Fjoh_0457 – Glu/Leu/Phe/Val dehydrogenase, C terminal in Flavobacterium johnsoniae

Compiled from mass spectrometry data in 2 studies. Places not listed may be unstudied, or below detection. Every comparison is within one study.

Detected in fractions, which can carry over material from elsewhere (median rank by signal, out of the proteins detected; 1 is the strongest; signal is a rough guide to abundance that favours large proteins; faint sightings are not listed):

- cultured cells, soluble fraction — #170 of 2400 (1 study)
- cultured cells, outer membrane — #170 of 1800 (1 study)
- cultured cells, membranes — #400 of 1800 (1 study)